## I79_003224, Signal recognition particle receptor subunit beta in Cricetulus griseus [G3GZG5]

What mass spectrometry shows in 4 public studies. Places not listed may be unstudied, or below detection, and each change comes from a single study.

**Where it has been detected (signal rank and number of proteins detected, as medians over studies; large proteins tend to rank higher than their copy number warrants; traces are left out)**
CHO-K1GS cells  #1000 of 4700 (1 study)
CHO-K1 cells  #1100 of 4400 (3 studies, 1100 to 1300)

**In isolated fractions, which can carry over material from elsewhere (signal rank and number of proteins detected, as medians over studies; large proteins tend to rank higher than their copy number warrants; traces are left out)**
CHO cells, subcellular fractions pooled  #1200 of 4600 (1 study)